CG13335 (GEO02102p1) in Drosophila melanogaster

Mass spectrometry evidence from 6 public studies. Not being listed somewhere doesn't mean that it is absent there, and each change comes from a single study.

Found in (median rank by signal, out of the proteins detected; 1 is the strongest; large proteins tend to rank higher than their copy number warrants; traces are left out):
• head [#1700 of 5300 (3 studies, 1100 to 3100)]

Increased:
• POLγ exonuclease-deficient mtDNA mutator vs tamas wild-type control — whole third instar Drosophila melanogaster larvae — 1.9x (n=4)

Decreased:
• Lsp2 knockdown vs control — Drosophila melanogaster prepupae — 1.6x (n=6)

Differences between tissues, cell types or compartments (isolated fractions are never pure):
• jump muscle vs flight muscle — Drosophila melanogaster — 1.7x higher (n=2)